== Ixodes ricinus Putative elongation factor 1-beta (A0A131XUJ4) ==

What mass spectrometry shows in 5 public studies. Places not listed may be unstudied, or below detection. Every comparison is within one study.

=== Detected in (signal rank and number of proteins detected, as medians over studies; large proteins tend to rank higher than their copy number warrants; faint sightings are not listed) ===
• midgut: no. 54 of 620 (4 studies, 25 to 82)
• hemocytes: no. 76 of 220 (1 study)

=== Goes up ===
• two days of feeding vs unfed, in midgut of Ixodes ricinus nymphs: 2-fold (n=3)
• 3 days of feeding vs unfed, in midgut of adult female Ixodes ricinus ticks: 1.9-fold (n=3)
• 4 days after detachment vs unfed, in midgut of adult female Ixodes ricinus ticks: 1.6-fold (n=3)
• 6 days after detachment vs unfed, in midgut of adult female Ixodes ricinus ticks: 1.6-fold (n=3)
• 11 days after detachment vs unfed, in midgut of adult female Ixodes ricinus ticks: 1.8-fold (n=3)

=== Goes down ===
• blood feeding vs serum feeding, in midgut of Ixodes ricinus nymphs: 4.2-fold (n=3)